Equus caballus COL16A1 (Collagen type XVI alpha 1 chain)

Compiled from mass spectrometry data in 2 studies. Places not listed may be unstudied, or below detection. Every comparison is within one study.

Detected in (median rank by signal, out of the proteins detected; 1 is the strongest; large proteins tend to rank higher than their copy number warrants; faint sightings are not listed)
• articular cartilage [rank 440 of 3000 (1 study)]
• deep digital flexor tendon [rank 1600 of 3900 (1 study)]
• superficial digital flexor tendon [rank 1900 of 4600 (1 study)]
• common digital extensor tendon [rank 2100 of 3800 (1 study)]